## ARHGAP12 Rho GTPase activating protein 12 in Bos taurus

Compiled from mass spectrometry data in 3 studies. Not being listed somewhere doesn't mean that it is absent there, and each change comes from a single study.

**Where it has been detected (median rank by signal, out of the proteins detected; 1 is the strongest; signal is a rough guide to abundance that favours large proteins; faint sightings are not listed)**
  arcuate nucleus | rank 2600 of 4300 (1 study)
  anterior pituitary | rank 2500 of 3800 (1 study)

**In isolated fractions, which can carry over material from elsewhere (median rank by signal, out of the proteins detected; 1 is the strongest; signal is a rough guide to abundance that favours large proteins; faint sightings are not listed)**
  lens cortex, insoluble fraction | rank 320 of 1200 (1 study)

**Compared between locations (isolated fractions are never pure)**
  outer cortex region 1 vs outer cortex region 2 [insoluble fraction of lens cortex fiber cells from bovine lenses]: 2.3× higher (n=4)
  outer cortex region 1 vs outer cortex region 2 [soluble fraction of lens cortex fiber cells from bovine lenses]: 3.8× higher (n=4)
  outer cortex region 2 vs inner cortex [insoluble fraction of lens cortex fiber cells from bovine lenses]: 11× higher (n=4)